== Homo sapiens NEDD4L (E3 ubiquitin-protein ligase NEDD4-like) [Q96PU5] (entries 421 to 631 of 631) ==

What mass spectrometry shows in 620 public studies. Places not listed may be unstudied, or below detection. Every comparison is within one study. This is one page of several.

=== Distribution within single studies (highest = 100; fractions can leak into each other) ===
BLM cells 100, SK-MEL-2 cells 90, NCI-H2030 cells 72, LPS141 cells 54, down to Jurkat cells 18
HLE cells 100, PH5CM-LTb1 cells 98, PH5CH-LTm cells 90, Huh-6 cells 81, down to SNU-182 cells 7
JHOC-5 cells 100, ES-2 cells 45, SK-OV-3 cells 38, IGROV1 cells 36, down to CaOV3 cells 13
K562 cells 100, MOLM-16 cells 77, NOMO-1 cells 19
fractions of MDA-MB-231 cells: small extracellular vesicles 100, blebbisomes 27, motile vesicles 26, large extracellular vesicles 13

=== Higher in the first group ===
human 22Rv1 prostate cancer cells vs human RWPE-1 benign prostate epithelial cells | 22Rv1 prostate cancer cells vs benign RWPE-1 cells, both in MEM | 1.9× (n=3)
human A375 melanoma cells | CR-1-31-B (10 nM, 36 h) vs DMSO | 1.8× (n=4)
BRAF-inhibitor-resistant human A375R melanoma cells selected with PLX4032 vs human A375 melanoma cells | BRAF-inhibitor-resistant A375R vs parental A375, both DMSO-treated | 1.7× (n=4)
primary B cells isolated from human peripheral blood and cultured | EBV infection (28 days) vs uninfected | 2× (n=3)
human Calu-3 cells | SARS-CoV-2 infection (24 h) vs mock | 1.6× (n=3)
human cerebral organoids derived from stem cells | day 70 vs day 0 of differentiation | 1.9× (n=4)
human cerebral organoids derived from stem cells | day 120 vs day 0 of differentiation | 1.7× (n=4)
10-week cortical organoids differentiated from human induced pluripotent stem cells vs human induced pluripotent stem cells (UCLiOO017-A-1 line) | cortical organoids (IDMA medium) vs undifferentiated iPSCs | 8× (n=3)
10-week cortical organoids differentiated from human induced pluripotent stem cells vs human induced pluripotent stem cells (UCLiOO017-A-1 line) | cortical organoids (BrainPhys medium) vs undifferentiated iPSCs | 6.7× (n=3)
human neural stem cells differentiated in culture for 14 days vs human neural stem cells in culture | 14 days of differentiation (PBS) vs undifferentiated | 3.1× (n=3)
adipocytes differentiated in culture from stromal vascular fraction cells of human subcutaneous adipose tissue | rosiglitazone vs solvent control | 2× (n=7)
patient-derived GNS166 glioma stem cells cultured as adherent neural stem cell cultures | 5 µM FRB44 vs untreated | 2.2× (n=4)
patient-derived GNS166 glioma stem cells cultured as adherent neural stem cell cultures | 5 µM FRB56 vs untreated | 2.4× (n=4)
human HCT116 colorectal cancer cells | BRG1 knockout after 8 months vs early time point | 1.5× (n=2)
human HEK293 cells | ATP5F1B knockout vs wild type | 1.6× (n=3)
hepatic progenitor cells (day 9 of differentiation) derived from human embryonic stem cells | HNF4A DNA-binding domain deletion vs wild type, at day 9 | 3.4× (n=4)
hepatic progenitor cells (day 9 of differentiation) derived from human embryonic stem cells | HNF4A SUMO consensus motif mutant (K365R, D367A) vs wild type, at day 9 | 2.5× (n=4)
human HT-1080 cells | NCGC-6782 (1 µM, 24 h) vs DMSO | 2.4× (n=4)
human HT-1080 cells | PSTK knockout vs wild type, both treated with BSO | 1.6× (n=5)
induced hepatocytes differentiated from human iPSCs in culture vs human induced pluripotent stem cells | induced hepatocytes vs iPSCs, both control | 2× (n=5)
human hiPSC-derived Ngn2-induced neurons vs human hiPSCs | Ngn2-induced neurons (18 days) vs hiPSCs | 12× (n=2)
H9 human embryonic stem cells differentiating into induced neurons by NGN2 induction | day 1 vs day 0 of neuronal differentiation | 1.5× (n=2)
H9 human embryonic stem cells differentiating into induced neurons by NGN2 induction | day 2 vs day 0 of neuronal differentiation | 2× (n=2)
H9 human embryonic stem cells differentiating into induced neurons by NGN2 induction | day 4 vs day 0 of neuronal differentiation | 1.6× (n=2)
H9 human embryonic stem cells differentiating into induced neurons by NGN2 induction | day 6 vs day 0 of neuronal differentiation | 1.3× (n=2)
human iPSC-derived NGN2-induced glial-free excitatory neurons (igNeurons) differentiated from iPSCs | 9 days of differentiation vs undifferentiated iPSCs | 6.3× (n=3)
human iPSC-derived NGN2-induced glial-free excitatory neurons (igNeurons) differentiated from iPSCs | day 40 neurons vs undifferentiated iPSCs | 6.6× (n=3)
human iPSC-derived cells carrying doxycycline-inducible NGN2, cultured feeder-free | day 7 of neuronal induction vs undifferentiated iPSCs | 2.9× (n=3)
human iPSC-derived cells carrying doxycycline-inducible NGN2, cultured feeder-free | day 14 of neuronal induction vs undifferentiated iPSCs | 2.7× (n=3)
human induced pluripotent stem cells 201B7 vs human dermal fibroblasts HDF1388 in culture | iPSC 201B7 vs parental dermal fibroblasts | 3.7× (n=3)
human iPSC-derived cardiomyocytes | day 60 vs day 5 of maturation, cTnC D65A mutant | 2.3× (n=3)
human KOLF2.1J iPSCs differentiated into neurons in culture | day 3 of neuronal differentiation vs undifferentiated iPSCs | 1.8× (n=5)
human KOLF2.1J iPSCs differentiated into neurons in culture | day 7 of neuronal differentiation vs undifferentiated iPSCs | 3× (n=5)
human KOLF2.1J iPSCs differentiated into neurons in culture | day 10 of neuronal differentiation vs undifferentiated iPSCs | 4.4× (n=5)
human KOLF2.1J iPSCs differentiated into neurons in culture | day 14 of neuronal differentiation vs undifferentiated iPSCs | 5.5× (n=5); this study has 2 more such comparisons
human NGN3-inducible iPSC-derived neurons (NGN3m line) differentiated in culture | day 1 vs day 0 of doxycycline-induced NGN3 differentiation | 3× (n=3)
human NGN3-inducible iPSC-derived neurons (NGN3m line) differentiated in culture | day 3 vs day 0 of doxycycline-induced NGN3 differentiation | 7.6× (n=3)
human NGN3-inducible iPSC-derived neurons (NGN3m line) differentiated in culture | day 5 vs day 0 of doxycycline-induced NGN3 differentiation | 8.8× (n=3)
human Ff-I01 iPSCs differentiated into hepatocyte-like cells in 2D culture | day 11 of differentiation vs day 0 iPSCs | 1.5× (n=3)
human Ff-I01 iPSCs differentiated into hepatocyte-like cells in 2D culture | day 13 of differentiation vs day 0 iPSCs | 1.4× (n=3)
human Ff-I01 iPSCs differentiated into hepatocyte-like cells in 2D culture | day 17 of differentiation vs day 0 iPSCs | 1.6× (n=2)
human Ff-I01 iPSCs differentiated into hepatocyte-like cells in 2D culture | day 21 of differentiation vs day 0 iPSCs | 1.8× (n=3)
human JMSU1 bladder cancer cells | erdafitinib-resistant vs parental | 2.7× (n=3)
lysosomes isolated by Lyso-IP from human K562 CRISPRi cells (total lysosomal extract) | MYLIP knockdown vs non-targeting control | 1.4× (n=3)
lysosomes isolated by Lyso-IP from human K562 CRISPRi cells (total lysosomal extract) | ATP6V1E1 knockdown vs non-targeting control | 2× (n=3)
immortalized human KM155C25 skeletal muscle satellite cells | differentiation day 2 (48 h) vs proliferating myoblasts (day -1) | 1.3× (n=3)
immortalized human KM155C25 skeletal muscle satellite cells | differentiation day 3 (72 h) vs proliferating myoblasts (day -1) | 1.5× (n=3)
immortalized human KM155C25 skeletal muscle satellite cells | differentiation day 4 (96 h) vs proliferating myoblasts (day -1) | 1.4× (n=3)
liver tissue from patients with hepatocellular carcinoma | hepatocellular carcinoma tumor vs adjacent non-tumor tissue | 2.5× (n=124)
human LNCaP prostate cancer cells vs human RWPE-1 benign prostate epithelial cells | LNCaP prostate cancer cells vs benign RWPE-1 cells, both in MEM | 1.7× (n=3)
human LNCaP cells grown in charcoal-stripped serum medium | 10 nM R1881 vs ethanol vehicle | 1.8× (n=3)
human LUHMES cells differentiated towards neurons in culture | day 15 of differentiation vs day 0, wild type | 8.9× (n=3)
human MCF7 breast cancer cells | long-term estrogen-deprived (LTED) vs parental, both serum-starved and unstimulated | 2.9× (n=3)
human MCF7 breast cancer cells | tamoxifen-resistant (TAMR) vs parental, both serum-starved and unstimulated | 2.1× (n=3)
human MCF7 breast cancer cells | long-term estrogen-deprived (LTED) cells in their own estrogen-free medium vs parental cells in normal medium | 2.5× (n=3)
human MCF7 breast cancer cells | tamoxifen-resistant (TAMR) cells with 4-hydroxytamoxifen vs parental cells in normal medium | 2× (n=3)
human MCF7 breast cancer cells | long-term estrogen deprivation vs parental regular medium | 2.7× (n=3)
human MDA-MB-231 triple-negative breast cancer cells | cisplatin-resistant vs cisplatin-sensitive | 1.6× (n=3)
human MDA-MB-231 triple-negative breast cancer cells | TR-57 (150 nM, 48 h) vs DMSO vehicle | 1.8× (n=11)
human NCI-H2030 lung cancer cells | CDS2 knockout vs control sgRNA | 1.6× (n=4)
hSYN1::dTomato-positive cells FACS-sorted from telencephalic organoids grown from human H9 dual reporter stem cells | day 120 vs day 40 in hSYN1::dTomato+ neurons | 1.4× (n=3)
human OCI-Ly18 diffuse large B cell lymphoma cells | EZH2 inhibitor vs DMSO | 1.5× (n=4)
human PANC-1 pancreatic cancer cells | RMC-7977 (168 h) vs DMSO | 2.1× (n=3)
human PC3 prostate cancer cells vs human RWPE-1 benign prostate epithelial cells | PC3 prostate cancer cells vs benign RWPE-1 cells, both in MEM | 1.6× (n=3)
human RC-K8 lymphoma cell clones | ZNF217 knockout vs wild type | 1.3× (n=4)
human ReNcell neural stem cells differentiated into neurons | day 3 vs day 0 of neuronal induction, 2D culture | 1.7× (n=2)
human ReNcell neural stem cells differentiated into neurons | day 8 vs day 0 of neuronal induction, 2D culture | 2.1× (n=2)
human ReNcell neural stem cells differentiated into neurons | day 18 vs day 0 of neuronal induction, 2D culture | 1.6× (n=2)
human ReNcell neural stem cells differentiated into neurons | day 3 vs day 0 of neuronal induction, 3D culture | 1.7× (n=2); this study has 2 more such comparisons
human RPE1 cells arrested in G1 with palbociclib | palbociclib alone (enlarged) vs palbociclib plus Torin1 for 6 days | 1.4× (n=3)
human RPE1 cells arrested in G1 with palbociclib | enlarged cells vs contact-inhibited cells, both in palbociclib for 6 days | 1.6× (n=3)
in vitro differentiated human SGBS adipocytes | 10 µM TBBPS vs DMSO (4 days) | 1.5× (n=4)
in vitro differentiated human SGBS adipocytes | 10 µM TCBPS vs DMSO (4 days) | 1.5× (n=4)
in vitro differentiated human SGBS adipocytes | 10 µM TBBPS vs DMSO (8 days) | 1.6× (n=4)
in vitro differentiated human SGBS adipocytes | 10 µM TCBPS vs DMSO (8 days) | 1.6× (n=4)
human SH-SY5Y neuroblastoma cells | differentiated vs undifferentiated, wild type | 1.8× (n=3)
human SH-SY5Y neuroblastoma cells | retinoic acid in 3% FBS for 6 days vs undifferentiated | 1.7× (n=3)
human SH-SY5Y neuroblastoma cells | differentiation for 10 days vs undifferentiated, wild type | 1.8× (n=3)
human SUM159 breast cancer cells | MZ1-resistant vs parental | 5.2× (n=4)
intact dorsal forebrain-enriched telencephalic organoids grown from human H9 embryonic stem cells | day 60 vs day 40 | 1.5× (n=3)
tissue-engineered human veins | reconditioning with whole blood vs decellularized | 1.7× (n=15)
human WI-38 fibroblast cells | aging vs control | 1.3×
human WPMY-1 prostate stromal cells | miR-141 overexpression vs scrambled control | 1.9× (n=3)

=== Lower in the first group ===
human A375 melanoma cells | vemurafenib (24 h) vs untreated | 1.8× (n=3)
human A431 epidermoid carcinoma cells | gefitinib (48 h) vs untreated, both with BCL6 siRNA | 1.3× (n=3)
human ASC/TERT1 adipose-derived mesenchymal stem cells carrying a control shRNA vector | osteogenic induction for 14 days vs growth medium (day 0), control shRNA cells | 1.8× (n=3)
human CHLA-10 Ewing sarcoma cells with doxycycline-inducible EWSR1-FLI1 shRNA | doxycycline-induced EWSR1-FLI1 knockdown vs untreated | 1.5× (n=3)
cultured human cells | STM METTL3 inhibitor vs DMSO | 1.3× (n=4)
embryoid bodies differentiated from human hi12 iPSCs vs human hi12 induced pluripotent stem cells | embryoid bodies vs iPSCs | 1.5× (n=3)
microdissected parenchymal regions of pancreas from pancreatic ductal adenocarcinoma patients | neoplastic parenchyma vs histologically healthy acinar parenchyma | 1.9× (n=9)
laser-microdissected epithelial cells from human fallopian tube lesions and high-grade serous carcinoma | STIL vs FOXJ1-negative epithelium | 1.5× (n=8)
extracellular vesicles from human HEK-293T cells | TSPAN2 overexpression vs CD63 overexpression | 1.6× (n=3)
human HT-1080 fibrosarcoma cells | miR-940 overexpression vs control pre-miR transfection | 2.3× (n=4)
small extracellular vesicles from the supernatant of human iPSC-derived astrocytes | TNFα and IL-1β stimulation (14 days) vs unstimulated | 2.6× (n=5)
human Ff-I01 iPSCs differentiated into hepatocyte-like cells in 2D culture | day 7 of differentiation vs day 0 iPSCs | 1.4× (n=3)
human K029A melanoma cells | pitavastatin (24 h) vs DMSO, in BRAF-inhibitor resistant cells | 1.4× (n=3)
kidney organoids differentiated from human induced pluripotent stem cells | day 34 vs day 22 of differentiation | 1.7× (n=3)
human MCF10A cells | TGF-β1 (10 days) vs untreated | 1.3× (n=2)
extracellular vesicles secreted by human MOLM-14 acute myeloid leukemia cells | 100 nM crenolanib vs DMSO control | 1.6× (n=3)
extracellular vesicles secreted by human MOLM-14 acute myeloid leukemia cells | 10 nM crenolanib plus 50 nM HPI-1 vs DMSO control | 1.4× (n=3)
primary human myotubes differentiated in culture from skeletal muscle myoblasts in serum-free medium | IGF1 supplementation vs none, day 7 of differentiation | 1.7× (n=4)
human PaTu-8902 pancreatic cancer cells | 5 uM brequinar (24 h) vs DMSO | 1.5× (n=3)
human PaTu-8902 pancreatic cancer cells | 500 nM brequinar (7 days) vs DMSO | 1.4× (n=3)
human PaTu-8902 pancreatic cancer cells | 5 uM brequinar (7 days) vs DMSO | 1.7× (n=3)
human PaTu-8988T pancreatic cancer cells | 5 uM brequinar (24 h) vs DMSO | 1.4× (n=3)
human induced pluripotent stem cell-derived retinal pigment epithelium monolayers | 48 h after enzymatic dissociation vs undissociated monolayer | 1.6× (n=3)
laser-microdissected grey matter of temporal cortex from human post-mortem brain | semantic dementia vs non-demented controls | 1.5× (n=22)

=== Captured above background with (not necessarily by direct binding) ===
anti-HA pull-downs from human A549 cells expressing HA-tagged viral proteins | HA-SARS-CoV-2 ORF3 pull-down vs control pull-down | 4.4× (n=4)
streptavidin pull-downs of biotinylated proteins from human T-REx Flp-In HEK293 cells expressing Flag-miniTurbo | miniTurbo-NEDD4-1 proximity labeling vs miniTurbo alone | quantified only in NEDD4-1 bait (n=2)
anti-HA immunoprecipitates from human HEK293 cells stably expressing GFP or HA-tagged mouse iRhom2 | wild-type iRhom2-3xHA pull-down vs GFP control | quantified only in wild-type iRhom2 (n=3)
streptavidin pull-downs from human Flp-In T-REx HEK293 cells expressing BirA* fusion proteins, treated with tetracycline and biotin | EPHB6-BirA*-FLAG pull-down vs YFP-BirA*-FLAG control | quantified only in EPHB6 bait (n=3)
anti-HA pull-downs from human HEK293T cells | HA-GABARAP-L2 WT pull-down vs HA-only control | quantified only in GABARAP-L2 WT (n=3)
Strep-Tactin pull-downs from human HEK293T cell lysate | ubiquitin pull-down vs empty beads | 8100× (n=3)
streptavidin pull-downs of APEX2-biotinylated proteins from human HEK293T cells | late endosome/lysosome APEX2 (LAMTOR1) vs cytosolic APEX2 (NES) | 2.1× (n=3)
streptavidin pull-downs from human HEK293 T-REx cells expressing BirA*-FLAG fusions, induced with tetracycline and treated with biotin | EPHA2-BirA*-FLAG BioID vs YFP-BirA*-FLAG control | quantified only in EPHA2 BioID (n=3)
anti-MFN2 immunoprecipitations from human MShef11 embryonic stem cells vs anti-IgG control immunoprecipitations from human MShef11 embryonic stem cells | MFN2 pull-down vs IgG control pull-down, in wild-type cells | 2.5× (n=3)
streptavidin pull-downs from patient-derived glioblastoma culture U3047MG | endocytosed biotinylated capture vs control capture, hypoxia | 5.7× (n=3)
streptavidin pull-downs from patient-derived glioblastoma culture U3017MG | surface-biotinylated capture vs control capture, hypoxia | quantified only in Surface hypoxia (n=3)
streptavidin pull-downs from patient-derived glioblastoma culture U3017MG | endocytosed biotinylated capture vs control capture, hypoxia | quantified only in Endocytosed hypoxia (n=3)

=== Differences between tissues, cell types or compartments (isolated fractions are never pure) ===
conditioned medium of human DiFi colorectal cancer cells | exomeres vs extracellular vesicle pellet, 2D culture | quantified only in EV pellet 2D (n=3)
conditioned medium of human DiFi colorectal cancer cells | supermeres vs extracellular vesicle pellet, 2D culture | quantified only in EV pellet 2D (n=3)
conditioned medium of human DiFi colorectal cancer cells grown in a 3D hollow-fiber bioreactor | heavy EVs vs small EVs | quantified only in Small EVs (n=4)
conditioned medium of human DiFi colorectal cancer cells grown in a 3D hollow-fiber bioreactor | non-vesicular fraction vs small EVs | quantified only in Small EVs (n=4)
Homo sapiens | fibroblasts vs iPSCs | 1.3× lower (n=3)
Homo sapiens | foreskin fibroblasts vs H9 embryonic stem cells | 1.6× lower (n=3)
Homo sapiens | foreskin fibroblasts vs HS980 embryonic stem cells | 1.6× lower (n=3)
Homo sapiens | immortalized HCMEC/D3 cells vs primary HBMVEC | 3.3× higher (n=3)
Homo sapiens | HepG2 cells vs PH5CH hepatocytes | 2.5× lower (n=3)
Homo sapiens | HUVECs vs iPSCs | 2× lower (n=3)
Homo sapiens | hiPS cells vs HEK293 cells, both carrying inducible KRAB-dCas9 | 3× higher (n=3)
Homo sapiens iPSC-derived cortical neurons | neurites vs somata, wild-type ZNF804A | 2.1× higher (n=5)
extracellular vesicles from human MDA-MB-231 breast cancer cells | MoVes vs small EVs | 3.7× lower (n=3)
serum-free conditioned medium of human MRC5 lung fibroblasts | extracellular vesicle fraction vs soluble factor fraction | 9.1× higher (n=5)
Homo sapiens | hSYN1::dTomato+ neurons vs SOX2::EGFP+ progenitors at day 40 | 1.5× higher (n=3)
Homo sapiens | hSYN1::dTomato+ neurons vs SOX2::EGFP+ progenitors at day 60 | 1.4× lower (n=3)
Homo sapiens | islets vs exocrine tissue, non-pregnant | 1.9× lower (n=6)
Homo sapiens | RKO cells vs iPSCs | 1.4× lower (n=3)

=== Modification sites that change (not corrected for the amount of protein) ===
S137 phosphorylation (Q96PU5): human PANC-1 pancreatic carcinoma cells | vvDD-IL2 vaccinia virus infection vs mock | 1.8× higher (n=4)
S225 phosphorylation (Q96PU5): human HaCaT cells | 10% serum (10 min) vs untreated | 7.7× higher (n=4)
S303 phosphorylation (Q96PU5): human cardiac myocytes (HCM) in culture | 10% serum (10 min) vs untreated | 39× lower (n=4)
S303 phosphorylation (Q96PU5): human DLD-1 cells | 10% serum (10 min) vs untreated | 150× lower (n=4)
S303 phosphorylation (Q96PU5): FACS-sorted erythroid cells from in vitro differentiation of human CD34+ hematopoietic stem and progenitor cells | orthochromatic stage vs polychromatophilic stage | 3.1× higher (n=4)
S303 phosphorylation (Q96PU5): human OVCAR5 ovarian cancer cells | cisplatin for 24 h vs untreated, V5-CT45 cells | 2.5× lower (n=4)
S303 phosphorylation (Q96PU5): human retinal pigment epithelial cells | okadaic acid vs untreated | 1.3× lower (n=3)
S303 phosphorylation (Q96PU5): human RPE-1 retinal pigment epithelial cells | DYRK1A(WT)-SFB overexpression vs parental | 3.9× higher (n=4)
S303 phosphorylation (Q96PU5): human RPE-1 retinal pigment epithelial cells | kinase-dead DYRK1A(K188R)-SFB vs wild-type DYRK1A-SFB overexpression | 4.1× lower (n=4)
S312 phosphorylation (Q96PU5): human DLD-1 cells | 10% serum (10 min) vs untreated | 2.9× higher (n=4)
S340 phosphorylation (Q96PU5): human DLD-1 cells | 10% serum (10 min) vs untreated | 69× higher (n=4)
S342 phosphorylation (Q96PU5): human DLD-1 cells | 10% serum (10 min) vs untreated | 1.8× higher (n=4)
S342 phosphorylation (Q96PU5): human HaCaT cells | 10% serum (10 min) vs untreated | 4.5× higher (n=4)
S446 phosphorylation (Q96PU5): human RPE1 epithelial cells | DYRK1B-SFB overexpression (doxycycline, 36 h) vs DYRK1B control line | 1.9× higher (n=2)
S448 phosphorylation (Q96PU5): human 59M ovarian cancer cells | CT45 siRNA vs control siRNA, untreated | 2.2× higher (n=4)
S448 phosphorylation (Q96PU5): human HaCaT cells | 10% serum (10 min) vs untreated | 1.8× higher (n=4)
S448 phosphorylation (Q96PU5): human MDA-MB-231 breast cancer cells | 500 nM HSND80 (24 h) vs DMSO | 1.7× lower (n=4)
S448 phosphorylation (Q96PU5): human OVCAR5 ovarian cancer cells | cisplatin for 24 h vs untreated, V5 control cells | 2.4× lower (n=4)
S448 phosphorylation (Q96PU5): human OVCAR5 ovarian cancer cells | cisplatin for 24 h vs untreated, V5-CT45 cells | 3.4× lower (n=4)
S448 phosphorylation (Q96PU5): human RPE1 epithelial cells | DYRK1B-SFB overexpression (doxycycline, 36 h) vs DYRK1B control line | 2.7× higher (n=2)
S448 phosphorylation (Q96PU5): differentiated human SGBS adipocytes at day 12 | 2 µM rosiglitazone vs solvent control | quantified only in rosiglitazone (n=4)
S448 phosphorylation (Q96PU5): human SH-SY5Y neuroblastoma cells, serum-starved for 4 h | insulin (10 nM, 15 min) vs unstimulated | 1.8× higher (n=5)
S448 phosphorylation (Q96PU5): human SH-SY5Y neuroblastoma cells, serum-starved for 4 h | 1Ins analog (10 nM, 15 min) vs unstimulated | 1.9× higher (n=6)
S448 phosphorylation (Q96PU5): human U251 glioblastoma cells | 10 µM ALGERNON (72 h) vs untreated | 1.5× higher (n=4)
S449 phosphorylation (Q96PU5): human 59M ovarian cancer cells | CT45 siRNA vs control siRNA, untreated | 2.2× higher (n=4)
S449 phosphorylation (Q96PU5): human NCI-H358 lung cancer cells | MRTX1257 (24 h) vs DMSO | 1.4× lower (n=4)
S449 phosphorylation (Q96PU5): human NCI-H358 lung cancer cells | MRTX1257 (72 h) vs DMSO | 1.4× lower (n=4)
S449 phosphorylation (Q96PU5): human HaCaT cells | 10% serum (10 min) vs untreated | 37× lower (n=4)
S449 phosphorylation (Q96PU5): human HEK293 cells | 14H SGK inhibitor vs DMSO, both with IGF1 | 1.8× lower (n=3)
S449 phosphorylation (Q96PU5): human RPE1 epithelial cells | DYRK1B-SFB overexpression (doxycycline, 36 h) vs DYRK1B control line | 2.7× higher (n=2)
S464 phosphorylation (Q96PU5): human PANC-1 pancreatic carcinoma cells | vvDD-IL2 vaccinia virus infection vs mock | 1.4× lower (n=4)
S464 phosphorylation (Q96PU5): human RPE1 epithelial cells | DYRK1B-SFB overexpression (doxycycline, 36 h) vs DYRK1B control line | 1.8× lower (n=2)
S464 phosphorylation (Q96PU5): human SW-480 colorectal adenocarcinoma cells | LB-100 (4 µM, 12 h) vs untreated | 2.4× higher (n=4)
S475 phosphorylation (Q96PU5): human BL-2 Burkitt lymphoma cells | 30 min anti-IgM stimulation vs unstimulated, both with DMSO solvent | 1.4× lower (n=2)
S475 phosphorylation (Q96PU5): human cardiac myocytes (HCM) in culture | 10% serum (10 min) vs untreated | 2.7× higher (n=4)
S475 phosphorylation (Q96PU5): human DLD-1 cells | 10% serum (10 min) vs untreated | 2.4× higher (n=4)
S475 phosphorylation (Q96PU5): human NCI-H358 lung cancer cells | MRTX1257 (72 h) vs DMSO | 1.3× lower (n=4)
S475 phosphorylation (Q96PU5): human HaCaT cells | 10% serum (10 min) vs untreated | 3× higher (n=4)
S475 phosphorylation (Q96PU5): human HEK293 cells | 14H SGK inhibitor vs DMSO, both with IGF1 | 2.3× lower (n=3)
S475 phosphorylation (Q96PU5): human ML-1 cells | 10% serum (10 min) vs untreated | 1.7× higher (n=4)
S479 phosphorylation (Q96PU5): human 59M ovarian cancer cells | CT45 siRNA vs control siRNA, untreated | 5.7× higher (n=4)
S479 phosphorylation (Q96PU5): human DLD-1 cells | 10% serum (10 min) vs untreated | 1.6× lower (n=4)
S479 phosphorylation (Q96PU5): human HaCaT cells | 10% serum (10 min) vs untreated | 2.2× lower (n=4)
S479 phosphorylation (Q96PU5): human SU-DHL-4 cells | additional 10% serum (10 min) vs untreated | 3× lower (n=4)
S479 and/or S483 phosphorylation (Q96PU5): human BL-2 Burkitt lymphoma cells | 30 min anti-IgM stimulation vs unstimulated, both with DMSO solvent | 2× lower (n=2)
S479 and/or S483 phosphorylation (Q96PU5): human HEK293 cells | 14H SGK inhibitor vs DMSO, both with IGF1 | 2.2× lower (n=3)
S483 phosphorylation (Q96PU5): human DLD-1 cells | 10% serum (10 min) vs untreated | 19× lower (n=4)
S483 phosphorylation (Q96PU5): human HaCaT cells | 10% serum (10 min) vs untreated | 3× lower (n=4)
S487 phosphorylation (Q96PU5): human BL-2 Burkitt lymphoma cells | 30 min anti-IgM stimulation vs unstimulated, both with DMSO solvent | 1.9× lower (n=2)
S487 phosphorylation (Q96PU5): human DLD-1 cells | 10% serum (10 min) vs untreated | 1.6× lower (n=4)
S487 phosphorylation (Q96PU5): human HEK293 cells | 14H SGK inhibitor vs DMSO, both with IGF1 | 2.3× lower (n=3)
S487 phosphorylation (Q96PU5): human MIA PaCa-2 cells | 10% serum (10 min) vs untreated | 16× lower (n=4)
T302 phosphorylation (Q96PU5): human BT-474 cells | 10% serum (10 min) vs untreated | 66× higher (n=4)
T302 phosphorylation (Q96PU5): human RPE1 epithelial cells | DYRK1B-SFB overexpression (doxycycline, 36 h) vs DYRK1B control line | 1.7× higher (n=2)
T302 phosphorylation (Q96PU5): human RPE-1 retinal pigment epithelial cells | DYRK1A(WT)-SFB overexpression vs parental | 2.7× higher (n=4)
T302 phosphorylation (Q96PU5): human RPE-1 retinal pigment epithelial cells | kinase-dead DYRK1A(K188R)-SFB vs wild-type DYRK1A-SFB overexpression | 3× lower (n=4)
T302 phosphorylation (Q96PU5): human pluripotent stem cells differentiating into cerebral organoids | 8 days vs 0 min of differentiation | 1.8× higher (n=4)
T302 phosphorylation (Q96PU5): human SU-DHL-4 cells | additional 10% serum (10 min) vs untreated | 210× lower (n=4)
T318 phosphorylation (Q96PU5): human cardiac myocytes (HCM) in culture | 10% serum (10 min) vs untreated | 4.5× higher (n=4)
T318 phosphorylation (Q96PU5): human DLD-1 cells | 10% serum (10 min) vs untreated | 1.8× higher (n=4)
T367 phosphorylation (Q96PU5): human HaCaT cells | 10% serum (10 min) vs untreated | 11× higher (n=4)
T367 phosphorylation (Q96PU5): human ML-1 cells | 10% serum (10 min) vs untreated | 67× higher (n=4)
T451 phosphorylation (Q96PU5): human retinal pigment epithelial cells | USP7 inhibitor (4 h) vs untreated | 2.1× higher (n=2)
T451 phosphorylation (Q96PU5): human retinal pigment epithelial cells | okadaic acid vs untreated | 3.4× higher (n=3)
T451 phosphorylation (Q96PU5): human RPE-1 retinal pigment epithelial cells | DYRK1A(WT)-SFB overexpression vs parental | 1.4× higher (n=4)
T451 phosphorylation (Q96PU5): human RPE-1 retinal pigment epithelial cells | kinase-dead DYRK1A(K188R)-SFB vs wild-type DYRK1A-SFB overexpression | 1.5× lower (n=4)
Y485 phosphorylation (Q96PU5): human cardiac myocytes (HCM) in culture | 10% serum (10 min) vs untreated | 3× lower (n=4)
Y485 phosphorylation (Q96PU5): human HaCaT cells | 10% serum (10 min) vs untreated | 42× higher (n=4)